## Caenorhabditis elegans exl-1 Chloride intracellular channel exl-1 [O45405]

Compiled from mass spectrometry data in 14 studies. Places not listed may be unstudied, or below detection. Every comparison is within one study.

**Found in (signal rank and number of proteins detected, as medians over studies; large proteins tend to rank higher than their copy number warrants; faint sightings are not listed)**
whole organism; no. 2500 of 5100 (3 studies, 1700 to 2800)
whole body; no. 2700 of 5100 (5 studies, 1400 to 3200)
whole animal; no. 2800 of 4300 (1 study)
young adult; no. 3200 of 5200 (2 studies, 3100 to 3200)
L4 larva; no. 3900 of 6000 (1 study)

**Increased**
adult day 10 vs adult day 1 — single whole adult Caenorhabditis elegans worms — 1.9-fold (n=10)
adult day 10 vs adult day 5 — single whole adult Caenorhabditis elegans worms — 1.7-fold (n=10)
added Sip1 vs no added chaperone — insoluble fraction of lysate from non-synchronized hsp-17 deletion Caenorhabditis elegans heated at 37 °C — 1.8-fold (n=4)
adult day 12 vs adult day 2, both control RNAi — whole adult Caenorhabditis elegans worms fed E. coli HT115 — 1.8-fold (n=5)

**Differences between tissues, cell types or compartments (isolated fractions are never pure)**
gonad vs intestine, single-worm tissue — Caenorhabditis elegans — 5.1-fold lower (n=6)
gonad vs intestine, tissue pooled from five worms — Caenorhabditis elegans — 5.8-fold lower (n=4)